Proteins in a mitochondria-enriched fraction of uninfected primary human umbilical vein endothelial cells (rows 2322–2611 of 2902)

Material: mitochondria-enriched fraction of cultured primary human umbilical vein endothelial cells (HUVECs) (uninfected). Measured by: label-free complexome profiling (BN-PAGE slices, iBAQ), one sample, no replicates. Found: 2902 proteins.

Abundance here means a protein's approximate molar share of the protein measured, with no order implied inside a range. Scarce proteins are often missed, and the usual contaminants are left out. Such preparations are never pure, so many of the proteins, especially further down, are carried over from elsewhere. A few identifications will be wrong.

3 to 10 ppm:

| gene name | name | annotated in |
| --- | --- | --- |
| AAAS | Aladin | nucleus and nuclear pore complex |
| ALG11 | GDP-Man:Man(3)GlcNAc(2)-PP-Dol alpha-1,2-mannosyltransferase | endoplasmic reticulum |
| ALG9 | Alpha-1,2-mannosyltransferase ALG9 | endoplasmic reticulum |
| BCAM | Basal cell adhesion molecule | cell membrane |
| BDH2 | Dehydrogenase/reductase SDR family member 6 | cytoplasm |
| C8orf82 | UPF0598 protein C8orf82 |  |
| CAMK2D | Calcium/calmodulin-dependent protein kinase type II subunit delta | cell membrane and sarcolemma |
| CHORDC1 | Cysteine and histidine-rich domain-containing protein 1 |  |
| CLCC1 | Chloride channel CLIC-like protein 1 | endoplasmic reticulum |
| COL18A1 | Collagen alpha-1(XVIII) chain | secreted and extracellular space |
| CSNK2B | Casein kinase II subunit beta | nucleus |
| CSTF3 | Cleavage stimulation factor subunit 3 | nucleus |
| DDX23 | Probable ATP-dependent RNA helicase DDX23 | nucleus and chromosome |
| DES | Desmin | cytoplasm and myofibril |
| DSP | Desmoplakin | cell junction and desmosome |
| DUSP23 | Dual specificity protein phosphatase 23 | cytoplasm and cytosol |
| EFNB1 | Ephrin-B1 | cell membrane and membrane raft |
| EIF2B2 | Translation initiation factor eIF2B subunit beta | cytoplasm and cytosol |
| ELAC2 | Zinc phosphodiesterase ELAC protein 2 | mitochondrion and nucleus |
| ELAPOR2 | Endosome/lysosome-associated apoptosis and autophagy regulator family member 2 | cell membrane |
| GGCX | Vitamin K-dependent gamma-carboxylase | endoplasmic reticulum |
| GORASP2 | Golgi reassembly-stacking protein 2 | Golgi and endoplasmic reticulum |
| GPAT3 | Glycerol-3-phosphate acyltransferase 3 | endoplasmic reticulum |
| GPD1L | Glycerol-3-phosphate dehydrogenase 1-like protein | cytoplasm |
| GPR180 | Integral membrane protein GPR180 | membrane |
| LRRC15 | Leucine-rich repeat-containing protein 15 | cell membrane |
| LYRM1 | LYR motif-containing protein 1 | nucleus |
| ME1 | NADP-dependent malic enzyme | cytoplasm |
| MGAT1 | Alpha-1,3-mannosyl-glycoprotein 2-beta-N-acetylglucosaminyltransferase | Golgi and cytoplasm |
| MYBBP1A | Myb-binding protein 1A | cytoplasm and nucleus |
| NDRG1 | Protein NDRG1 | cytoplasm and cytosol |
| NIT1 | Deaminated glutathione amidase | mitochondrion and cytoplasm |
| NOTCH1 | Neurogenic locus notch homolog protein 1 | cell membrane and late endosome membrane |
| NTPCR | Cancer-related nucleoside-triphosphatase |  |
| NUP160 | Nuclear pore complex protein Nup160 | nucleus and nuclear pore complex |
| NUP43 | Nucleoporin Nup43 | chromosome and centromere |
| NUP98 | Nuclear pore complex protein Nup98-Nup96 | nucleus and nuclear pore complex |
| PDLIM7 | PDZ and LIM domain protein 7 | cytoplasm and cytoskeleton |
| PML | Protein PML | nucleus and nucleoplasm |
| PRKAR2B | cAMP-dependent protein kinase type II-beta regulatory subunit | cytoplasm and cell membrane |
| PRKCA | Protein kinase C alpha type | cytoplasm and cell membrane |
| PRPF3 | U4/U6 small nuclear ribonucleoprotein Prp3 | nucleus |
| PRPSAP2 | Phosphoribosyl pyrophosphate synthase-associated protein 2 |  |
| PYCARD | Apoptosis-associated speck-like protein containing a CARD | cytoplasm and inflammasome |
| RARS2 | Probable arginine--tRNA ligase, mitochondrial | mitochondrion |
| ROCK1 | Rho-associated protein kinase 1 | cytoplasm and cytoskeleton |
| RRP9 | U3 small nucleolar RNA-interacting protein 2 | nucleus and nucleolus |
| RTTN | Rotatin | cytoplasm and cytoskeleton |
| SDR39U1 | Epimerase family protein SDR39U1 |  |
| SEC13 | Protein SEC13 homolog | cytoplasmic vesicle and copii-coated vesicle membrane |
| SELENOH | Selenoprotein H |  |
| SGPP1 | Sphingosine-1-phosphate phosphatase 1 | endoplasmic reticulum and cell membrane |
| SIAE | Sialate O-acetylesterase | lysosome and cytoplasm |
| SLC12A9 | Solute carrier family 12 member 9 | cell membrane and lysosome |
| SLC1A1 | Excitatory amino acid transporter 3 | cell membrane and apical cell membrane |
| SLC26A2 | Sulfate transporter | cell membrane and apical cell membrane |
| SNAP29 | Synaptosomal-associated protein 29 | cytoplasm and Golgi |
| SNCA | Alpha-synuclein | cytoplasm and membrane |
| SNX1 | Sorting nexin-1 | endosome membrane and Golgi |
| STAB1 | Stabilin-1 | membrane |
| TCEA1/TCEA2 | Transcription elongation factor A protein 1 | nucleus |
| TOP2B | DNA topoisomerase 2-beta | nucleus and nucleolus |
| UBA6 | Ubiquitin-like modifier-activating enzyme 6 |  |
| UBTD2 | Ubiquitin domain-containing protein 2 | cytoplasm |
| UFL1 | E3 UFM1-protein ligase 1 | endoplasmic reticulum and cytoplasm |

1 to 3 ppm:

| gene | description | annotated in |
| --- | --- | --- |
| ABCG2 | Broad substrate specificity ATP-binding cassette transporter ABCG2 | cell membrane and apical cell membrane |
| ACACA | Acetyl-CoA carboxylase 1 | cytoplasm and cytosol |
| ACOT8 | Acyl-coenzyme A thioesterase 8 | peroxisome |
| ADAM17 | Disintegrin and metalloproteinase domain-containing protein 17 | cell membrane |
| ADISSP | Adipose-secreted signaling protein | secreted |
| ADK | Adenosine kinase | nucleus and cytoplasm |
| AHCYL2 | Adenosylhomocysteinase 3 | cytoplasm and microsome |
| ALAD | Delta-aminolevulinic acid dehydratase | cytoplasm and cytosol |
| ALMS1 | Centrosome-associated protein ALMS1 | cytoplasm and cytoskeleton |
| ARG1 | Arginase-1 | cytoplasm and cytoplasmic granule |
| ATP6V1D | V-type proton ATPase subunit D | membrane and cytoplasmic vesicle |
| ATP9A | Probable phospholipid-transporting ATPase IIA | early endosome membrane and recycling endosome membrane |
| AXL | Tyrosine-protein kinase receptor UFO | cell membrane |
| BCAP29 | B-cell receptor-associated protein 29 | endoplasmic reticulum |
| BCCIP | BRCA2 and CDKN1A-interacting protein | nucleus and cytoplasm |
| BLTP2 | Bridge-like lipid transfer protein family member 2 | cell membrane and endoplasmic reticulum |
| BLVRB | Flavin reductase (NADPH) | cytoplasm |
| BNIP1 | Vesicle transport protein SEC20 | endoplasmic reticulum and mitochondrion |
| BOK | Bcl-2-related ovarian killer protein | mitochondrion and endoplasmic reticulum |
| BPIFB1 | BPI fold-containing family B member 1 | secreted |
| BTN2A1 | Butyrophilin subfamily 2 member A1 | membrane |
| BYSL | Bystin | cytoplasm and nucleus |
| C19orf25 | UPF0449 protein C19orf25 |  |
| CAD | Multifunctional protein CAD | cytoplasm and nucleus |
| CCAR1 | Cell division cycle and apoptosis regulator protein 1 | cytoplasm and perinuclear region |
| CDC5L | Cell division cycle 5-like protein | nucleus and cytoplasm |
| CELF1 | CUGBP Elav-like family member 1 | nucleus and cytoplasm |
| CEP41 | Centrosomal protein of 41 kDa | cytoplasm and cytoskeleton |
| CHD4 | Chromodomain-helicase-DNA-binding protein 4 | nucleus and cytoplasm |
| CHID1 | Chitinase domain-containing protein 1 | secreted and lysosome |
| CLUH | Clustered mitochondria protein homolog | cytoplasm and cytoplasmic granule |
| CNPY3 | Protein canopy homolog 3 | endoplasmic reticulum |
| CNTNAP1 | Contactin-associated protein 1 | membrane and cell junction |
| COQ3 | Ubiquinone biosynthesis O-methyltransferase, mitochondrial | mitochondrion |
| CRK | Adapter molecule crk | cytoplasm and cell membrane |
| CROCC | Rootletin | cytoplasm and cytoskeleton |
| CSK | Tyrosine-protein kinase CSK | cytoplasm and cell membrane |
| CTBP2 | C-terminal-binding protein 2 | nucleus and synapse |
| CTNNBL1 | Beta-catenin-like protein 1 | nucleus and cytoplasm |
| CUL2 | Cullin-2 | nucleus |
| CUL3 | Cullin-3 | nucleus and Golgi |
| CYFIP1 | Cytoplasmic FMR1-interacting protein 1 | cytoplasm and perinuclear region |
| DBNL | Drebrin-like protein | cytoplasm and cytoskeleton |
| DBT | Lipoamide acyltransferase component of branched-chain alpha-keto acid dehydrogenase complex, mitochondrial | mitochondrion |
| DCAF7 | DDB1- and CUL4-associated factor 7 | cytoplasm and nucleus |
| DCTN4 | Dynactin subunit 4 | cytoplasm and cytoskeleton |
| DCUN1D5 | DCN1-like protein 5 | nucleus and cytoplasm |
| DDX19A/DDX19B | ATP-dependent RNA helicase DDX19A | cytoplasm and nucleus |
| DECR2 | Peroxisomal 2,4-dienoyl-CoA reductase [(3E)-enoyl-CoA-producing] | peroxisome |
| DKC1 | H/ACA ribonucleoprotein complex subunit DKC1 | nucleus and nucleolus |
| DNMT1 | DNA (cytosine-5)-methyltransferase 1 | nucleus |
| DOCK6 | Dedicator of cytokinesis protein 6 | cytoplasm and perinuclear region |
| DOLPP1 | Dolichyldiphosphatase 1 | endoplasmic reticulum |
| DYNC1LI1 | Cytoplasmic dynein 1 light intermediate chain 1 | cytoplasm and chromosome |
| EARS2 | Nondiscriminating glutamyl-tRNA synthetase EARS2, mitochondrial | mitochondrion |
| ECPAS | Proteasome adapter and scaffold protein ECM29 | endoplasmic reticulum and endosome |
| EIF4B | Eukaryotic translation initiation factor 4B |  |
| ENOPH1 | Enolase-phosphatase E1 | cytoplasm and nucleus |
| ENPP4 | Bis(5'-adenosyl)-triphosphatase ENPP4 | cell membrane |
| EXOSC3 | Exosome complex component RRP40 | cytoplasm and nucleus |
| EXOSC7 | Exosome complex component RRP42 | nucleus and nucleolus |
| FDX2 | Ferredoxin-2, mitochondrial | mitochondrion |
| FECH | Ferrochelatase, mitochondrial | mitochondrion |
| FERMT3 | Fermitin family homolog 3 | cell projection and podosome |
| FNDC3A | Fibronectin type-III domain-containing protein 3A | Golgi |
| FNDC3B | Fibronectin type III domain-containing protein 3B | membrane |
| FYCO1 | FYVE and coiled-coil domain-containing protein 1 | cytoplasmic vesicle and autophagosome |
| GABARAPL2 | Gamma-aminobutyric acid receptor-associated protein-like 2 | cytoplasmic vesicle and autophagosome |
| GCN1 | Stalled ribosome sensor GCN1 | cytoplasm |
| GMPR | GMP reductase 1 |  |
| GOLGA1 | Golgin subfamily A member 1 | Golgi and cytoplasmic vesicle |
| GOLGA2 | Golgin subfamily A member 2 | Golgi and endoplasmic reticulum |
| GOLGA3 | Golgin subfamily A member 3 | cytoplasm and Golgi |
| GOSR2 | Golgi SNAP receptor complex member 2 | Golgi and endoplasmic reticulum |
| GTF2F2 | General transcription factor IIF subunit 2 | nucleus |
| GTPBP8 | GTP-binding protein 8 |  |
| HAGH | Hydroxyacylglutathione hydrolase, mitochondrial | mitochondrion and cytoplasm |
| HINT3 | Adenosine 5'-monophosphoramidase HINT3 | cytoplasm and nucleus |
| HSPA14 | Heat shock 70 kDa protein 14 | cytoplasm and cytosol |
| HSPA4L | Heat shock 70 kDa protein 4L | cytoplasm and nucleus |
| HUWE1 | E3 ubiquitin-protein ligase HUWE1 | cytoplasm and nucleus |
| ICAM1 | Intercellular adhesion molecule 1 | membrane |
| IGF1R | Insulin-like growth factor 1 receptor | cell membrane |
| IGSF8 | Immunoglobulin superfamily member 8 | cell membrane |
| IRF2BP2 | Interferon regulatory factor 2-binding protein 2 | cytoplasm and nucleus |
| ISCA2 | Iron-sulfur cluster assembly 2 homolog, mitochondrial | mitochondrion |
| ITPR2 | Inositol 1,4,5-trisphosphate-gated calcium channel ITPR2 | endoplasmic reticulum and cytoplasmic vesicle |
| IWS1 | Protein IWS1 homolog | nucleus |
| JAK1 | Tyrosine-protein kinase JAK1 | endomembrane system |
| KIAA0319L | Dyslexia-associated protein KIAA0319-like protein | cytoplasmic granule membrane and Golgi |
| KIRREL1 | Kin of IRRE-like protein 1 | cell membrane |
| KYAT3 | Kynurenine--oxoglutarate transaminase 3 |  |
| L3HYPDH | Trans-3-hydroxy-L-proline dehydratase |  |
| LACTB2 | Endoribonuclease LACTB2 | mitochondrion |
| LAMB2 | Laminin subunit beta-2 | secreted and extracellular space |
| LOXL2 | Lysyl oxidase homolog 2 | secreted and extracellular space |
| LRRC47 | Leucine-rich repeat-containing protein 47 |  |
| LUC7L | Putative RNA-binding protein Luc7-like 1 |  |
| LUC7L3 | Luc7-like protein 3 | nucleus |
| MAN2C1 | Alpha-mannosidase 2C1 | cytoplasm |
| MANSC1 | MANSC domain-containing protein 1 | membrane |
| MET | Hepatocyte growth factor receptor | membrane and secreted |
| MFSD5 | Molybdate-anion transporter | cell membrane |
| MICU1 | Calcium uptake protein 1, mitochondrial | mitochondrion |
| MISP3 | Uncharacterized protein MISP3 |  |
| MMS19 | MMS19 nucleotide excision repair protein homolog | nucleus and cytoplasm |
| MOB1B/MOB1A | MOB kinase activator 1B | cytoplasm and nucleus |
| MOSPD2 | Motile sperm domain-containing protein 2 | endoplasmic reticulum |
| MRPL42 | Large ribosomal subunit protein mL42 | mitochondrion |
| MSRB2 | Methionine-R-sulfoxide reductase B2, mitochondrial | mitochondrion |
| MT-ND2 | NADH-ubiquinone oxidoreductase chain 2 | mitochondrion |
| MYG1 | MYG1 exonuclease | nucleus and nucleoplasm |
| NAA10 | N-alpha-acetyltransferase 10 | cytoplasm and nucleus |
| NAA15 | N-alpha-acetyltransferase 15, NatA auxiliary subunit | cytoplasm and nucleus |
| NAPRT | Nicotinate phosphoribosyltransferase | cytoplasm and cytosol |
| NARS2 | Asparaginyl-tRNA synthetase | mitochondrion |
| NBAS | NBAS subunit of NRZ tethering complex | cytoplasm and endoplasmic reticulum |
| NCCRP1 | F-box only protein 50 | cytoplasm |
| NDST1 | Bifunctional heparan sulfate N-deacetylase/N-sulfotransferase 1 | Golgi |
| NELFCD | Negative elongation factor C/D | nucleus |
| NENF | Neudesin | secreted and extracellular space |
| NGDN | Neuroguidin | nucleus and nucleolus |
| NIF3L1 | NIF3-like protein 1 | cytoplasm and nucleus |
| NRDC | Nardilysin | mitochondrion and cell projection |
| NSFL1C | NSFL1 cofactor p47 | nucleus and Golgi |
| NUDCD2 | NudC domain-containing protein 2 | chromosome and centromere |
| NUDT1 | Oxidized purine nucleoside triphosphate hydrolase | cytoplasm and cytosol |
| NUP107 | Nuclear pore complex protein Nup107 | nucleus and nuclear pore complex |
| NUP205 | Nuclear pore complex protein Nup205 | nucleus and nuclear pore complex |
| NUP214 | Nuclear pore complex protein Nup214 | nucleus and nuclear pore complex |
| NUP37 | Nucleoporin Nup37 | chromosome and centromere |
| NUP62 | Nuclear pore glycoprotein p62 | nucleus and nuclear pore complex |
| OVCA2 | Esterase OVCA2 |  |
| P4HA3 | Prolyl 4-hydroxylase subunit alpha-3 | endoplasmic reticulum |
| PAFAH1B3 | Platelet-activating factor acetylhydrolase IB subunit alpha1 | cytoplasm |
| PBXIP1 | Pre-B-cell leukemia transcription factor-interacting protein 1 | cytoplasm and cytoskeleton |
| PCYT1A/PCYT1B | Choline-phosphate cytidylyltransferase A | cytoplasm and cytosol |
| PDCD11 | Protein RRP5 homolog | nucleus and nucleolus |
| PDCD4 | Programmed cell death protein 4 | nucleus and cytoplasm |
| PEBP1 | Phosphatidylethanolamine-binding protein 1 | cytoplasm |
| PFKM | ATP-dependent 6-phosphofructokinase, muscle type | cytoplasm |
| PGM3 | Phosphoacetylglucosamine mutase |  |
| PIGR | Polymeric immunoglobulin receptor | cell membrane and secreted |
| PNN | Pinin | nucleus and cell junction |
| PNO1 | RNA-binding protein PNO1 | nucleus and nucleolus |
| POLR1B | DNA-directed RNA polymerase I subunit RPA2 | nucleus and nucleolus |
| POLR2A | DNA-directed RNA polymerase II subunit RPB1 | nucleus and cytoplasm |
| POLR2D | DNA-directed RNA polymerase II subunit RPB4 | nucleus |
| PPFIBP1 | Liprin-beta-1 | cytoplasm and cell cortex |
| PPP2R5D/PPP2R5C | Serine/threonine-protein phosphatase 2A 56 kDa regulatory subunit delta isoform | cytoplasm and nucleus |
| PRPF4 | U4/U6 small nuclear ribonucleoprotein Prp4 | nucleus |
| PRPF6 | Pre-mRNA-processing factor 6 | nucleus and nucleoplasm |
| PUDP | Pseudouridine-5'-phosphatase |  |
| QRSL1 | Glutamyl-tRNA(Gln) amidotransferase subunit A, mitochondrial | mitochondrion |
| QSOX2 | Sulfhydryl oxidase 2 | membrane and secreted |
| RAB9A | Ras-related protein Rab-9A | cell membrane and endoplasmic reticulum |
| RABEP1 | Rab GTPase-binding effector protein 1 | cytoplasm and early endosome |
| RABEP2 | Rab GTPase-binding effector protein 2 | cytoplasm and early endosome |
| RABIF | Guanine nucleotide exchange factor MSS4 |  |
| RABL3 | Rab-like protein 3 |  |
| RAI14 | Ankycorbin | cytoplasm and cytoskeleton |
| RANBP2 | E3 SUMO-protein ligase RanBP2 | nucleus and nuclear pore complex |
| RAP1A | Ras-related protein Rap-1A | cell membrane and cytoplasm |
| RASIP1 | Ras-interacting protein 1 | cytoplasm and perinuclear region |
| RNF213 | E3 ubiquitin-protein ligase RNF213 | cytoplasm and cytosol |
| RO60 | RNA-binding protein RO60 | cytoplasm |
| RPIA | Ribose-5-phosphate isomerase |  |
| RPRD1B | Regulation of nuclear pre-mRNA domain-containing protein 1B | nucleus |
| RUFY1 | RUN and FYVE domain-containing protein 1 | early endosome membrane |
| SDHAF2 | Succinate dehydrogenase assembly factor 2, mitochondrial | mitochondrion |
| SEC23B | Protein transport protein Sec23B | cytoplasmic vesicle and copii-coated vesicle membrane |
| SELENBP1 | Methanethiol oxidase | nucleus and cytoplasm |
| SELENON | Selenoprotein N | endoplasmic reticulum |
| SELENOO | Protein adenylyltransferase SelO, mitochondrial | mitochondrion |
| SEPTIN6 | Septin-6 | cytoplasm and cytoskeleton |
| SFN | 14-3-3 protein sigma | cytoplasm and nucleus |
| SHMT1 | Serine hydroxymethyltransferase, cytosolic | cytoplasm |
| SKIC2 | Superkiller complex protein 2 | nucleus and cytoplasm |
| SLC25A30 | Kidney mitochondrial carrier protein 1 | mitochondrion |
| SLC25A35 | Solute carrier family 25 member 35 | mitochondrion |
| SLC2A3/SLC2A14 | Solute carrier family 2, facilitated glucose transporter member 3 | cell membrane and perikaryon |
| SLC38A10 | Solute carrier family 38 member 10 | membrane |
| SLC4A7 | Sodium bicarbonate cotransporter 3 | basolateral cell membrane and apical cell membrane |
| SMARCA5 | SWI/SNF-related matrix-associated actin-dependent regulator of chromatin subfamily A member 5 | nucleus and chromosome |
| SMARCC2 | SWI/SNF complex subunit SMARCC2 | nucleus |
| SMC1A | Structural maintenance of chromosomes protein 1A | nucleus and chromosome |
| SMC2 | Structural maintenance of chromosomes protein 2 | nucleus and cytoplasm |
| SMC4 | Structural maintenance of chromosomes protein 4 | nucleus and cytoplasm |
| SNRPB2 | U2 small nuclear ribonucleoprotein B'' | nucleus |
| SNTB2 | Beta-2-syntrophin | membrane and cytoplasmic vesicle |
| SRP54 | Signal recognition particle subunit SRP54 | nucleus and cytoplasm |
| STARD9 | StAR-related lipid transfer protein 9 | cytoplasm and cytoskeleton |
| STAT1 | Signal transducer and activator of transcription 1-alpha/beta | cytoplasm and nucleus |
| STEAP3 | Metalloreductase STEAP3 | endosome membrane |
| STK24 | Serine/threonine-protein kinase 24 | cytoplasm and nucleus |
| STX5 | Syntaxin-5 | endoplasmic reticulum and Golgi |
| SVIL | Supervillin | cell membrane and cytoplasm |
| TBC1D15 | TBC1 domain family member 15 | cytoplasm |
| TBCD | Tubulin-specific chaperone D | cell junction and tight junction |
| TBL2 | Transducin beta-like protein 2 |  |
| TBL3 | Transducin beta-like protein 3 | nucleus and nucleolus |
| TEK | Angiopoietin-1 receptor | cell membrane and cell junction |
| THEM4 | Acyl-coenzyme A thioesterase THEM4 | cell membrane and cell projection |
| THOC2 | THO complex subunit 2 | nucleus and cytoplasm |
| TIAL1 | Nucleolysin TIAR | nucleus and cytoplasm |
| TIPRL | TIP41-like protein | cytoplasm |
| TJP2 | Tight junction protein 2 | cell junction and adherens junction |
| TMEM237 | Transmembrane protein 237 | membrane and cell projection |
| TMEM259 | Membralin | endoplasmic reticulum |
| TMEM87B | Transmembrane protein 87B | Golgi |
| TPRG1L | Tumor protein p63-regulated gene 1-like protein | cytoplasmic vesicle and secretory vesicle |
| TRAPPC5 | Trafficking protein particle complex subunit 5 | Golgi and endoplasmic reticulum |
| TRIP11 | Thyroid receptor-interacting protein 11 | Golgi and cytoplasm |
| UAP1 | UDP-N-acetylhexosamine pyrophosphorylase | cytoplasm and cytosol |
| UBE2H | Ubiquitin-conjugating enzyme E2 H |  |
| UBE2R2 | Ubiquitin-conjugating enzyme E2 R2 |  |
| UBQLN2 | Ubiquilin-2 | cytoplasm and nucleus |
| USP10 | Ubiquitin carboxyl-terminal hydrolase 10 | cytoplasm and nucleus |
| USP9X | Ubiquitin carboxyl-terminal hydrolase 9X | cytoplasm and cytosol |
| VARS2 | Valine--tRNA ligase, mitochondrial |  |
| VASP | Vasodilator-stimulated phosphoprotein | cytoplasm and cytoskeleton |
| WASH4P/WASH6P/WASH3P/… | Putative WAS protein family homolog 4 | early endosome membrane and recycling endosome membrane |
| WDR4 | tRNA (guanine-N(7)-)-methyltransferase non-catalytic subunit WDR4 | nucleus and chromosome |
| WDR64 | WD repeat-containing protein 64 |  |
| ZC3HAV1 | Zinc finger CCCH-type antiviral protein 1 | cytoplasm and nucleus |